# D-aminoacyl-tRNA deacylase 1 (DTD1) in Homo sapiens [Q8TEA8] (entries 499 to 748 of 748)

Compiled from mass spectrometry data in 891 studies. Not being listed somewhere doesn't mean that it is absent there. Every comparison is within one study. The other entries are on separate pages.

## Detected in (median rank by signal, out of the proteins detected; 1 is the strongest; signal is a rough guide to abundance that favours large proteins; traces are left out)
- 1321N1 cells  #4600 of 11000 (1 study)
- RH36 cells  #2900 of 4300 (1 study)
- THP-1 macrophages (Homo sapiens with Vaccinia virus)  #3800 of 7200 (1 study)
- HCC1937 cells  #2800 of 4100 (1 study)
- enteroids  #3600 of 6300 (1 study)
- iPSC-derived cardiac cells  #3700 of 6800 (1 study)
- Hs 578T cells  #3400 of 5600 (2 studies, 2900 to 3800)
- LM2 cells  #3900 of 7400 (1 study)
- colon mucosa  #3200 of 4900 (1 study)
- HUVEC-CS cells  #3500 of 5900 (1 study)
- prostate cancer organoids  #3800 of 7100 (1 study)
- naive T cells  #3300 of 5400 (1 study)
- 1BR3-hTERT cells  #3900 of 7400 (1 study)
- Mono-Mac-6 cells  #3500 of 6000 (1 study)
- A549 cells (Homo sapiens with Simian adenovirus Y25 with Severe acute respiratory syndrome coronavirus 2)  #3600 of 6400 (1 study)
- Calu-3 cells  #3900 of 7400 (2 studies, 3500 to 4300)
- MD55A3 cells  #4000 of 7700 (1 study)
- memory T cells  #3400 of 5500 (1 study)
- BT-20 cells  #4100 of 8100 (1 study)
- jejunal enterocytes  #3600 of 6200 (1 study)
- breast  #3700 of 6600 (2 studies, 3600 to 3800)
- liver  #3200 of 4700 (5 studies, 2500 to 3300)
- jejunal mucosa  #3700 of 6400 (1 study)
- head and neck squamous cell carcinoma tumor  #4400 of 9200 (1 study)
- mesangial cells  #3800 of 6800 (1 study)
- pleura  #3500 of 5500 (1 study)
- N/TERT keratinocytes  #3200 of 4700 (1 study)
- GP2d cells  #3700 of 6200 (1 study)
- PL-21 cells  #3500 of 5700 (1 study)
- iPSC-derived cardioids  #3100 of 4600 (1 study)
- OCI-AML5 cells  #3600 of 5900 (1 study)
- DKFZ-BT66 cells  #3500 of 5700 (1 study)
- stem cell-derived islets  #3200 of 4700 (1 study)
- intestinal epithelial cell monolayers  #3500 of 5500 (1 study)
- colon goblet cells  #3900 of 6800 (1 study)
- sperm  #3900 of 6800 (2 studies, 2700 to 5100)
- HCCLM3 cells  #3600 of 5800 (1 study)
- H4 cells  #3400 of 5100 (1 study)
- iPSC-derived macrophages  #3800 of 6400 (2 studies, 1800 to 5900)
- Panc-1 cells  #4200 of 7800 (3 studies, 2800 to 4900)
- HFFF2 cells  #3900 of 6700 (1 study)
- synovial membrane  #4100 of 7000 (1 study)
- Calu-3 cells (Homo sapiens with Severe acute respiratory syndrome coronavirus 2)  #4200 of 7400 (3 studies, 3400 to 5100)
- MM6 cells  #3800 of 5900 (1 study)
- Merkel cell carcinoma xenograft tumor (Homo sapiens with Mus musculus)  #5100 of 11000 (1 study)
- UT-7 cells  #3800 of 5900 (1 study)
- N/TERT-1 keratinocytes  #4100 of 6900 (1 study)
- THP-1 cells  #3900 of 6200 (6 studies, 2900 to 4200)
- left atrium  #3600 of 5300 (1 study)
- cardiac organoids  #4000 of 6600 (1 study)
- LS1034 cells  #4400 of 7900 (1 study)
- Huh7 cells (Homo sapiens with MERS coronavirus)  #4100 of 6900 (1 study)
- right atrium  #3700 of 5300 (1 study)
- NCI-H1568 cells  #4300 of 7200 (1 study)
- A549 cells (Homo sapiens with Human adenovirus C serotype 5)  #3800 of 5600 (1 study)
- luminal progenitor cells  #3900 of 5800 (1 study)
- vertebra  #3800 of 5700 (1 study)
- peripheral blood leukemia cells  #3800 of 5700 (2 studies, 3700 to 3900)
- OV81.2 cells  #4300 of 7200 (1 study)
- PLB-985 cells  #3900 of 5900 (1 study)
- Ewing sarcoma xenograft tumors (Homo sapiens with Mus musculus)  #3800 of 5600 (1 study)
- renal proximal tubular epithelial cells  #4500 of 7500 (1 study)
- HFFF2 cells (Homo sapiens with Human betaherpesvirus 5)  #4300 of 6800 (1 study)
- SKM-1 cells  #4100 of 6000 (1 study)
- KYSE-270 cells  #4800 of 8300 (1 study)
- osteoblasts  #4500 of 7100 (1 study)
- A549-hACE2 cells  #4400 of 6700 (1 study)
- RC-K8 cells  #4800 of 7800 (1 study)
- A549-hACE2 cells (Homo sapiens with Severe acute respiratory syndrome coronavirus 2)  #4400 of 6700 (1 study)
- renal proximal tubular epithelial cells (Homo sapiens with BK polyomavirus)  #4700 of 7500 (1 study)
- OPM-2 cells  #5000 of 8100 (1 study)
- kidney tubulointerstitium  #4600 of 6800 (1 study)
- LP-1 cells  #5200 of 8100 (1 study)
- OCI-Ly1 cells  #5200 of 7900 (1 study)
- MEL202 R625G-DEG cells  #5400 of 7900 (1 study)

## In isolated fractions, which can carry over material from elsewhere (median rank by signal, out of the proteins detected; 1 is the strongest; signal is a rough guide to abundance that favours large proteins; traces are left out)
- iPSC-derived motor neurons, synaptosomes  #230 of 3300 (1 study)
- aorta, heparin cation exchange peak  #250 of 1900 (1 study)
- SW480 cells, culture medium  #420 of 5100 (1 study)
- HEK293F cells, cytoplasm  #530 of 5700 (1 study)
- ASC52telo cells, extracellular vesicles  #470 of 3700 (1 study)
- angular gyrus, sarkosyl-insoluble fraction  #690 of 4000 (1 study)
- HEK293F cells, sucrose cushion pellet  #520 of 2000 (1 study)
- glioblastoma cells, culture medium  #560 of 2300 (1 study)
- BEAS-2B cells, cytoplasm  #740 of 3800 (1 study)
- umbilical vein endothelial cells, mitochondria (Homo sapiens with Acinetobacter baumannii)  #600 of 2600 (1 study)
- substantia nigra, neuromelanin granules  #510 of 1800 (1 study)
- A549 cells, late endosomes (Homo sapiens with Influenza A virus)  #1100 of 7200 (1 study)
- MDA-MB-231 cells, cytosol  #920 of 4200 (1 study)
- IMR-90 cells, soluble fraction  #1200 of 7100 (1 study)
- HEK293F cells, cytosol  #790 of 2900 (1 study)
- LS1034 cells, culture medium  #1300 of 5700 (1 study)
- foreskin fibroblasts, cytoplasm  #1300 of 5900 (1 study)
- MDA-MB-231 cells, membranes  #1200 of 4300 (1 study)
- angular gyrus, Sarkosyl-soluble fraction  #1200 of 4000 (1 study)
- NGP cells, plasma membrane  #1600 of 5500 (1 study)
- engineered vascular tissue, soluble extract  #2100 of 8100 (1 study)

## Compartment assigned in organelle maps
- cytosol  U2OS cells, SGBS adipocytes, iPSC-CMs, CFBE41o- cells, A549 cells
- cytosol, including cytoskeleton  HCC827 cells, MCF7 cells, NCI-H322 cells

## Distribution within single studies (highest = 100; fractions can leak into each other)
- thyroid cancer cells 100, pleura cancer cell lines 77, autonomic ganglia cancer cell lines 75, prostate cancer cell lines 49, down to stomach cancer cell lines 25
- HCC1569 cells 100, MCF7 cells 74, LCC2 cells 65, SK-BR-3 cells 62, down to HCC1937 cells 32
- MDA-MB-231 cells 100, MDA-MB-468 cells 85, SUM185PE cells 61, BT-549 cells 58, down to MDA-MB-453 cells 30
- liver sinusoidal endothelial cells 100, hepatic stellate cells 59, Kupffer cells 32, hepatocytes 3
- foreskin fibroblasts 100, induced pluripotent stem cells 78, embryoid bodies 56
- induced pluripotent stem cells 100, RKO cells 99, HT-29 cells 56
- MOLM-13 cells 100, U-937 cells 97, SET-2 cells 94, Kasumi-1 cells 89, down to HEL92.1.7 cells 24
- RPMI-7951 cells 100, G-361 cells 96, SK-MEL-3 cells 95, SH-4 cells 77, down to SK-MEL-1 cells 34
- CCRF-CEM cells 100, SEM cells 99, CCRF-SB cells 72, HPB-ALL cells 71, down to COG-LL-394h cells 7
- COR-L24 cells 100, TT cells 89, KYSE-270 cells 38, SU.86.86 cells 20
- SK-N-AS cells 100, CAL-33 cells 51, HEK293T cells 48, Jurkat cells 26
- HuH-6 cells 100, PH5CH hepatocytes 94, HepG2 cells 93, SNU-387 cells 87, down to HuH-1 cells 18
- SK-MEL-147 cells 100, MCF7 cells 85, NCI-H1975 cells 76, A431 cells 76, down to NCI-H2030 cells 13
- Panc 10.05 cells 100, SW1990 cells 56, AsPC-1 cells 49, HPAC cells 47, down to PANC-1 cells 18
- Huh-6 cells 100, HepG2 cells 93, PH5CH cells 93, SNU-387 cells 86, down to HuH-1 cells 18
- pancreatic stellate cells 100, PANC-1 and stellate cell co-culture 27, PANC-1 cells 23
- SK-OV-3 cells 100, JHOC-5 cells 82, NIH:OVCAR-3 cells 73, IGROV1 cells 69, down to KURAMOCHI cells 15
- K562 cells 100, NOMO-1 cells 97, MOLM-16 cells 22
- fractions of MDA-MB-231 cells: blebbisomes 100, motile vesicles 97, large extracellular vesicles 65, small extracellular vesicles 30

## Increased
- human 22Rv1 prostate cancer cells vs human RWPE-1 benign prostate epithelial cells; 22Rv1 prostate cancer cells vs benign RWPE-1 cells, both in MEM: 2.3-fold (n=3)
- human A549 cells; influenza A virus infection (18 h) vs mock: 2-fold (n=3)
- human A549 lung carcinoma cells; PRDX6 knockdown vs control siRNA: 1.6-fold (n=3)
- adrenal gland tissue from children; adrenocortical tumour vs normal adrenal tissue: 1.5-fold (n=32)
- 10-week cortical organoids differentiated from human induced pluripotent stem cells vs human induced pluripotent stem cells (UCLiOO017-A-1 line); cortical organoids (IDMA medium) vs undifferentiated iPSCs: 2.5-fold (n=3)
- 10-week cortical organoids differentiated from human induced pluripotent stem cells vs human induced pluripotent stem cells (UCLiOO017-A-1 line); cortical organoids (BrainPhys medium) vs undifferentiated iPSCs: 1.8-fold (n=3)
- human neural stem cells differentiated in culture for 14 days vs human neural stem cells in culture; 14 days of differentiation (PBS) vs undifferentiated: 1.6-fold (n=3)
- laser-microdissected epithelial cells from human fallopian tube lesions and high-grade serous carcinoma; invasive carcinoma vs FOXJ1-negative epithelium: 1.6-fold (n=6)
- human HCT116 colorectal cancer cells; CSC-enriched spheroids in serum-free 3D culture vs adherent parental cells in serum-containing medium: 1.9-fold (n=3)
- CD34-positive hematopoietic stem cells from mobilized peripheral blood of healthy donors, expanded in vitro; 14 days on 3D PDMS scaffolds vs day 0: 1.5-fold (n=4)
- immature hepatocytes (day 16 of differentiation) derived from human embryonic stem cells; HNF4A DNA-binding domain deletion vs wild type, at day 16: 2.6-fold (n=4)
- human HL-60 clone 15 cells; sodium butyrate plus IL-5 (5 days) vs undifferentiated: 1.9-fold (n=4)
- human hiPSC-derived Ngn2-induced neurons vs human hiPSCs; Ngn2-induced neurons (18 days) vs hiPSCs: 1.7-fold (n=2)
- H9 human embryonic stem cells differentiating into induced neurons by NGN2 induction; day 6 vs day 0 of neuronal differentiation: 1.3-fold (n=2)
- H9 human embryonic stem cells differentiating into induced neurons by NGN2 induction; day 8 vs day 0 of neuronal differentiation: 1.5-fold (n=2)
- H9 human embryonic stem cells differentiating into induced neurons by NGN2 induction; day 10 vs day 0 of neuronal differentiation: 1.6-fold (n=2)
- H9 human embryonic stem cells differentiating into induced neurons by NGN2 induction; day 12 vs day 0 of neuronal differentiation: 1.6-fold (n=2)
- human iPSC-derived NGN2-induced glial-free excitatory neurons (igNeurons) differentiated from iPSCs; 9 days of differentiation vs undifferentiated iPSCs: 2.7-fold (n=3)
- human iPSC-derived NGN2-induced glial-free excitatory neurons (igNeurons) differentiated from iPSCs; day 40 neurons vs undifferentiated iPSCs: 4.2-fold (n=3)
- human iPSC-derived cells carrying doxycycline-inducible NGN2, cultured feeder-free; day 7 of neuronal induction vs undifferentiated iPSCs: 1.7-fold (n=3)
- human iPSC-derived cells carrying doxycycline-inducible NGN2, cultured feeder-free; day 14 of neuronal induction vs undifferentiated iPSCs: 1.7-fold (n=3)
- human induced pluripotent stem cells 201B7 vs human dermal fibroblasts HDF1388 in culture; iPSC 201B7 vs parental dermal fibroblasts: 1.8-fold (n=3)
- human KOLF2.1J iPSCs differentiated into neurons in culture; day 7 of neuronal differentiation vs undifferentiated iPSCs: 2-fold (n=5)
- human KOLF2.1J iPSCs differentiated into neurons in culture; day 10 of neuronal differentiation vs undifferentiated iPSCs: 3.5-fold (n=5)
- human KOLF2.1J iPSCs differentiated into neurons in culture; day 14 of neuronal differentiation vs undifferentiated iPSCs: 4-fold (n=5)
- human KOLF2.1J iPSCs differentiated into neurons in culture; day 21 of neuronal differentiation vs undifferentiated iPSCs: 3.3-fold (n=5)
- human KOLF2.1J iPSCs differentiated into neurons in culture; day 28 of neuronal differentiation vs undifferentiated iPSCs: 4.9-fold (n=5)
- human JMSU1 bladder cancer cells; erdafitinib-resistant vs parental: 1.5-fold (n=3)
- early-stage non-small cell lung cancer tumours; large cell neuroendocrine carcinoma vs adenocarcinoma: 1.3-fold (n=10)
- serum-free culture medium of human MDA-MB-231 breast cancer cells; palbociclib (7 days) vs DMSO: 1.3-fold (n=3)
- WHO grade I meningioma tumour tissue from patients; formalin-fixed paraffin-embedded vs fresh frozen preservation: 2-fold (n=8)
- human MHH-ES-1 Ewing sarcoma cells with doxycycline-inducible EWSR1-FLI1 shRNA; doxycycline-induced EWSR1-FLI1 knockdown vs untreated: 2.2-fold (n=3)
- human MM.1S multiple myeloma cells; E14 (1 µM, 18 h) vs DMSO: 1.7-fold (n=4)
- iPSC-derived neural stem cells from human donors; 3D neurosphere culture vs 2D monolayer culture: 1.7-fold (n=5)
- formalin-fixed paraffin-embedded pancreas tissue from people; pancreatoblastoma vs normal: 1.7-fold (n=9)
- human PC3 prostate cancer cells vs human RWPE-1 benign prostate epithelial cells; PC3 prostate cancer cells vs benign RWPE-1 cells, both in MEM: 3.1-fold (n=3)
- human RD-ES Ewing sarcoma cells with doxycycline-inducible EWSR1-FLI1 shRNA; doxycycline-induced EWSR1-FLI1 knockdown vs untreated: 1.5-fold (n=3)
- skin tape strips from adults with moderate-to-severe atopic dermatitis, abrocitinib arm; abrocitinib 4 weeks vs before treatment, lesional skin: 4.4-fold (n=11)
- post-mortem middle temporal lobe grey matter from human donors; early-onset Alzheimer's disease vs age-matched cognitively unimpaired younger controls: 2-fold (n=11)
- post-mortem middle temporal lobe grey matter from human donors; late-onset Alzheimer's disease vs age-matched cognitively unimpaired older controls: 1.5-fold (n=31)
- tissue-engineered human veins; reconditioning with whole blood vs decellularized: 1.8-fold (n=15)
- human WERI-RB1 retinoblastoma cells; etoposide-resistant WERI-ETOR vs parental WERI-RB1: 2-fold (n=5)

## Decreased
- human ASC/TERT1 adipose-derived mesenchymal stem cells carrying a control shRNA vector; osteogenic induction for 14 days vs growth medium (day 0), control shRNA cells: 2-fold (n=3)
- primary B cells isolated from human peripheral blood and cultured; EBV infection (2 days) vs uninfected: 1.4-fold (n=3)
- primary B cells isolated from human peripheral blood and cultured; EBV infection (4 days) vs uninfected: 1.5-fold (n=3)
- primary B cells isolated from human peripheral blood and cultured; EBV infection (7 days) vs uninfected: 1.7-fold (n=3)
- primary B cells isolated from human peripheral blood and cultured; EBV infection (14 days) vs uninfected: 1.9-fold (n=3)
- primary B cells isolated from human peripheral blood and cultured; EBV infection (28 days) vs uninfected: 1.9-fold (n=3)
- cerebrospinal fluid from human patients; subarachnoid hemorrhage vs control: 1.5-fold (n=4)
- cultured human cells; FBL knockdown vs scrambled control, 96 h: 1.3-fold (n=3)
- cultured human cells; STM METTL3 inhibitor vs DMSO: 1.3-fold (n=4)
- embryoid bodies differentiated from human hi12 iPSCs vs human hi12 induced pluripotent stem cells; embryoid bodies vs iPSCs: 1.4-fold (n=3)
- embryoid bodies differentiated from human HS980 embryonic stem cells vs human HS980 embryonic stem cells; embryoid body differentiation vs undifferentiated stem cells: 1.4-fold (n=3)
- esophageal biopsies from humans; Barrett's esophagus vs normal esophagus: 1.9-fold (n=5)
- human gingival fibroblasts cultured in vitro; HSV-1 infection 48 h vs 0 h: 1.7-fold (n=3)
- human gingival fibroblasts cultured in vitro; HSV-1 infection 72 h vs 0 h: 1.5-fold (n=3)
- human H1688 small cell lung cancer cells stably expressing ZsGreen; ADAM12S overexpression vs ZsGreen control: 1.7-fold (n=3)
- human HEK293 cells; COX6B1 knockout vs wild type: 2.1-fold (n=3)
- human HFFF-TERT fibroblasts; MG132 (from 2 h after infection) vs no MG132, in vaccinia virus infection at 12 h: 1.3-fold (n=3)
- human Huh7 hepatoma cells; MERS-CoV infection (24 h) vs mock: 1.4-fold (n=3)
- induced hepatocytes differentiated from human iPSCs in culture vs human induced pluripotent stem cells; induced hepatocytes vs iPSCs, both control: 2.3-fold (n=5)
- small extracellular vesicles from the supernatant of human iPSC-derived astrocytes; JC polyomavirus infection (day 21) vs mock infection: 1.8-fold (n=4)
- decellularized extracellular matrix deposited by iPSC-derived cardiac fibroblasts; pro-fibrotic conditions (no bFGF, higher seeding density) vs control (bFGF): 3.5-fold (n=3)
- human induced pluripotent stem cells differentiated into keratinocytes in culture; day 17 of differentiation vs day 0: 1.6-fold (n=5)
- human NGN3-inducible iPSC-derived neurons (NGN3m line) differentiated in culture; day 5 vs day 0 of doxycycline-induced NGN3 differentiation: quantified only in Day 0 (n=3)
- human NGN3-inducible iPSC-derived neurons (NGN3m line) differentiated in culture; day 5 vs day 3 of doxycycline-induced NGN3 differentiation: quantified only in Day 3 (n=3)
- human Ff-I01 iPSCs differentiated into hepatocyte-like cells in 2D culture; day 7 of differentiation vs day 0 iPSCs: 1.5-fold (n=3)
- human Ff-I01 iPSCs differentiated into hepatocyte-like cells in 2D culture; day 9 of differentiation vs day 0 iPSCs: 1.8-fold (n=3)
- human Ff-I01 iPSCs differentiated into hepatocyte-like cells in 2D culture; day 11 of differentiation vs day 0 iPSCs: 2-fold (n=3)
- human Ff-I01 iPSCs differentiated into hepatocyte-like cells in 2D culture; day 13 of differentiation vs day 0 iPSCs: 2.5-fold (n=3)
- human Ff-I01 iPSCs differentiated into hepatocyte-like cells in 2D culture; day 21 of differentiation vs day 0 iPSCs: 3.9-fold (n=3)
- human jejunal enteroids derived from adult stem cells; apical-out suspension culture vs Matrigel culture, both in differentiation medium for 6 days: 2.1-fold (n=4)
- human KM-12 colorectal cancer cells; 100 nM CG-428 (2 h) vs DMSO: 2.6-fold (n=3)
- human MM.1S multiple myeloma cells; pomalidomide (24 h) vs DMSO: 2.1-fold (n=2)
- human MM.1S multiple myeloma cells; palbociclib (24 h) vs DMSO: 1.8-fold (n=2)
- human MM.1S multiple myeloma cells; YKL-06-102 (24 h) vs DMSO: 1.9-fold (n=2)
- human pancreatic ductal adenocarcinoma cells; sotorasib (5 days) vs DMSO: 1.8-fold (n=3)
- human PC-3 prostate cancer cells; long-term zinc treatment vs untreated: 1.6-fold (n=3)
- human ReNcell neural stem cells differentiated into neurons; day 18 vs day 0 of neuronal induction, 3D culture: 1.6-fold (n=2)
- full-thickness skin biopsies from leg wounds of healthy older adults; 2 days after wounding vs 1 day after wounding: 1.9-fold (n=14)
- full-thickness skin biopsies from leg wounds of healthy older adults; 7 days after wounding vs 1 day after wounding: 1.8-fold (n=14)
- PMA-differentiated human THP-1 macrophages vs human THP-1 cells; PMA-differentiated M0 macrophages vs undifferentiated THP-1 monocytes: 1.7-fold (n=3)
- human U937 promonocytic cells; DON plus prostratin vs untreated: 1.3-fold (n=3)
- human WaGa Merkel cell carcinoma cells; TA shRNA knockdown vs wild type (10 days): 1.5-fold (n=3)

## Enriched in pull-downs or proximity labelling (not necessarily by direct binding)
- streptavidin pull-downs from human HEK293T (Flp-In T-REx 293) cells with tetracycline-induced expression of the biotin ligase BirA*, grown with biotin; PSMC2-BirA* pull-down vs BirA* alone: 3.9-fold (n=4)

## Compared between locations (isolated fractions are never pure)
- Homo sapiens A549 cells; late vs early endosomes, infected without amphotericin B: 2.7-fold higher (n=3)
- guanidine-HCl extracts of thoracic aortic aneurysm tissue from patients; heparin cation exchange peak vs protein extract: 18-fold higher (n=4)
- extracellular vesicles isolated by density gradient from postmortem brain tissue of individuals with Alzheimer's disease; density fraction 4 (endo-lysosomal-enriched EVs) vs fraction 1 (plasma membrane-enriched EVs): 2.6-fold lower (n=8)
- extracellular vesicles isolated by density gradient from postmortem brain tissue of individuals with Alzheimer's disease; density fraction 7 (mitochondria-enriched EVs) vs fraction 4 (endo-lysosomal-enriched EVs): 2.8-fold lower (n=8)
- extracellular vesicles isolated by density gradient from postmortem brain tissue of individuals with Alzheimer's disease; density fraction 8 vs fraction 1: 5.1-fold lower (n=5)
- Homo sapiens CD4+ T cells; nucleus vs cytosol, resting cells: 2.4-fold lower (n=3)
- Homo sapiens CD4+ T cells; membrane/organelle fraction vs cytosol, resting cells: 1.6-fold lower (n=3)
- Homo sapiens; CD8+ T cells vs B cells: 2-fold lower (n=4)
- cortical brain tissue of healthy adult humans; isolated cerebral vessels vs bulk cortical tissue: 4.9-fold lower (n=4)
- Homo sapiens cultured cells; nucleus vs cytoplasm in mock-infected cells: 1.7-fold lower (n=4)
- Homo sapiens; cultured fibroblasts vs cultured keratinocytes: 3.7-fold lower (n=5)
- conditioned medium of human DiFi colorectal cancer cells; supermeres vs extracellular vesicle pellet, 2D culture: quantified only in Supermere 2D (n=3)
- conditioned medium of human DiFi colorectal cancer cells; exomeres vs extracellular vesicle pellet, 3D culture: 8.1-fold higher (n=3)
- conditioned medium of human DiFi colorectal cancer cells; supermeres vs extracellular vesicle pellet, 3D culture: 11-fold higher (n=3)
- laser-capture microdissected formalin-fixed lung tissue from humans; fibroblastic foci vs IPF alveoli: 3.2-fold lower (n=12)
- Homo sapiens HEK293F cells; nuclear fraction vs cytoplasmic fraction: 6.8-fold lower (n=4)
- human HEK293T cells expressing cleavable epitope-tagged SEC61b; microsomes vs cell lysate: 1.4-fold lower (n=3)
- Homo sapiens; hepatic stellate cells vs hepatocytes: 16-fold higher (n=3)
- Homo sapiens; HT-29 cells vs iPSCs: 1.8-fold lower (n=3)
- Homo sapiens; hiPS cells vs HEK293 cells, both carrying inducible KRAB-dCas9: 3.3-fold higher (n=3)
- Homo sapiens; KURAMOCHI vs OVSAHO cells: 3.6-fold lower (n=6)
- Homo sapiens; KURAMOCHI vs NIHOVCAR3 cells: 4.9-fold lower (n=6)
- Homo sapiens; KURAMOCHI vs CAOV3 cells: 4.3-fold lower (n=6)
- Homo sapiens; liver sinusoidal endothelial cells vs hepatocytes: 27-fold higher (n=3)
- laser-microdissected formalin-fixed paraffin-embedded lung sections from people with idiopathic pulmonary fibrosis; blood vessels vs alveoli: 4.4-fold lower (n=3)
- extracellular vesicles from human MDA-MB-231 breast cancer cells; MoVes vs small EVs: 3.2-fold higher (n=3)
- Homo sapiens; hSYN1::dTomato+ neurons vs SOX2::EGFP+ progenitors at day 40: 1.5-fold higher (n=3)
- Homo sapiens; PC3 vs 22RV1 cells, both vehicle controls in full medium: 1.9-fold higher (n=2)

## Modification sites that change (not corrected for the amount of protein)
- S179 phosphorylation (Q8TEA8): human D425 medulloblastoma cells; Prostetin (250 nM, 1 h) vs DMSO, both stimulated with bFGF: 1.7-fold higher (n=3)
- S196 phosphorylation (Q8TEA8): human foreskin fibroblast HFF-1 cells; monkeypox virus infection (12 h) vs mock: 3.5-fold higher (n=5)
- S196 phosphorylation (Q8TEA8): human skin-derived mast cells cultured from skin; SCF (8 min) vs untreated: quantified only in SCF 8 min (n=3)
- S196 phosphorylation (Q8TEA8): human skin-derived mast cells cultured from skin; SCF (30 min) vs untreated: quantified only in SCF 30 min (n=3)
- S196 phosphorylation (Q8TEA8): human skin-derived mast cells cultured from foreskin tissue; SCF (8 min) vs untreated: quantified only in SCF 8 min (n=3)
- S196 phosphorylation (Q8TEA8): human skin-derived mast cells cultured from foreskin tissue; SCF (30 min) vs untreated: quantified only in SCF 30 min (n=3)
- S196 phosphorylation (Q8TEA8): human SW-480 colorectal adenocarcinoma cells; LB-100 (4 µM, 12 h) vs untreated: 10-fold higher (n=4)
- S197 phosphorylation (Q8TEA8): human D425 medulloblastoma cells; Prostetin (250 nM, 1 h) vs DMSO, both stimulated with bFGF: 2.4-fold lower (n=3)
- S197 phosphorylation (Q8TEA8): left ventricle myocardium of adult humans; advanced heart failure vs non-failing control: 1.7-fold lower (n=8)
- S197 phosphorylation (Q8TEA8): human foreskin fibroblast HFF-1 cells; monkeypox virus infection (12 h) vs mock: 2.9-fold lower (n=5)
- S197 phosphorylation (Q8TEA8): human OVCAR5 ovarian cancer cells; cisplatin for 24 h vs untreated, V5 control cells: 1.7-fold higher (n=4)
- S197 phosphorylation (Q8TEA8): human OVCAR5 ovarian cancer cells; cisplatin for 24 h vs untreated, V5-CT45 cells: 1.9-fold higher (n=4)
- S197 phosphorylation (Q8TEA8): differentiated human SGBS adipocytes at day 12 vs human SGBS preadipocytes; differentiated adipocytes (solvent) vs preadipocytes: 5.8-fold lower (n=4)
- S197 and/or S204 phosphorylation (Q8TEA8): human U2OS cells; SP600125 (10 µM, 48 h) vs DMSO: 1.5-fold lower (n=3)
- S204 phosphorylation (Q8TEA8): human OVCAR5 ovarian cancer cells; cisplatin for 24 h vs untreated, V5 control cells: 24-fold higher (n=4)
- S204 phosphorylation (Q8TEA8): human OVCAR5 ovarian cancer cells; cisplatin for 24 h vs untreated, V5-CT45 cells: 6-fold higher (n=4)
- S205 phosphorylation (Q8TEA8): differentiated human SGBS adipocytes at day 12 vs human SGBS preadipocytes; differentiated adipocytes (solvent) vs preadipocytes: 7.4-fold lower (n=4)
- S205 phosphorylation (Q8TEA8): human U251 glioblastoma cells; 10 µM L41 (72 h) vs untreated: 2.5-fold lower (n=4)
- S205 phosphorylation (Q8TEA8): human U2OS cells; longdaysin (10 µM, 48 h) vs DMSO: 1.5-fold higher (n=3)
- T187 phosphorylation (Q8TEA8): human NCI-H358 lung cancer cells; MRTX1257 (24 h) vs DMSO: 2.4-fold lower (n=4)